At4g22490 (Bifunctional inhibitor/lipid-transfer protein/seed storage 2S albumin superfamily protein), Arabidopsis thaliana

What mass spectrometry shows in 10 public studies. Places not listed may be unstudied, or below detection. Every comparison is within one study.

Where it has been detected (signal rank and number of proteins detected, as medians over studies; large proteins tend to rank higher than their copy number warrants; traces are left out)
root | no. 870 of 4700 (2 studies, 840 to 890)
shoot | no. 1300 of 6100 (2 studies, 1200 to 1400)
rosette | no. 1200 of 4600 (2 studies, 880 to 1500)
phyllosphere (Methylobacterium extorquens with Arabidopsis thaliana) | no. 910 of 2200 (1 study)
whole plant | no. 2600 of 5600 (2 studies, 770 to 4500)

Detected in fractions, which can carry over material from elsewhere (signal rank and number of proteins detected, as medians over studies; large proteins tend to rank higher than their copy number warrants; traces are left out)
seedling-fungus co-culture, culture medium (Arabidopsis thaliana with Trichoderma harzianum) | no. 100 of 560 (1 study)

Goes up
rosettes of Arabidopsis thaliana Col-0 plants grown in 12 h light/12 h dark | 90 min twilight vs 0 min twilight in wild type | 1.7-fold (n=4)

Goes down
seedlings of Arabidopsis thaliana Col-0 | 150 mM NaCl for 2 days vs untreated, in Col-0 | quantified only in Col-0 control (n=3)
Arabidopsis thaliana plants | carbon starvation vs control with carbon, in atg5 knockout | 5.3-fold (n=4)
Arabidopsis thaliana plants | carbon starvation vs control with carbon, in atg7 knockout | 4.6-fold (n=4)